Fjoh_4756, Acyl-CoA dehydrogenase domain protein in Flavobacterium johnsoniae [A5FAM0]

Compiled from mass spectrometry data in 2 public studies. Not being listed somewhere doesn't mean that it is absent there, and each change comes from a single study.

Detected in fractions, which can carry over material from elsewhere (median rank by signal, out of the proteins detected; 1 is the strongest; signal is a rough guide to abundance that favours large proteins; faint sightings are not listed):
- cultured cells, soluble fraction; #43 of 2400 (1 study)
- cultured cells, membranes; #160 of 1800 (1 study)
- cultured cells, culture medium; #260 of 1200 (1 study)
- cultured cells, outer membrane; #420 of 1800 (1 study)